**CELE_F41D9.2 – DOMON domain-containing protein in Caenorhabditis elegans**

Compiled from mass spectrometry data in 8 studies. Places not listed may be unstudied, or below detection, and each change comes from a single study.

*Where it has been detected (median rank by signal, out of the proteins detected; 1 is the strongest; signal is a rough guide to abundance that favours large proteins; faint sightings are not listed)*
* whole organism [#2100 of 5100 (3 studies, 1900 to 2500)]
* whole body [#2500 of 5000 (2 studies, 2200 to 2900)]
* young adult [#2900 of 4900 (1 study)]
* whole animal [#3100 of 5500 (2 studies, 2200 to 4000)]

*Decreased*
* whole adult C. elegans worms | day 15 vs day 1 of adulthood, wild type | quantified only in WT day 1 (n=4)